**Dmel\CG3223 (GH08043p) in Drosophila melanogaster [Q9VHX2]**

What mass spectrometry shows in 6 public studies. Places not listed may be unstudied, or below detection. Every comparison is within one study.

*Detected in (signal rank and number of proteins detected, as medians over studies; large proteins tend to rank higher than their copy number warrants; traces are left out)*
prepupa [no. 550 of 6900 (1 study)]
larva [no. 1500 of 5100 (2 studies, 960 to 2000)]
testis [no. 1600 of 5700 (1 study)]
S2R+ cells [no. 1900 of 4200 (1 study)]
head [no. 3100 of 5800 (2 studies, 2800 to 3400)]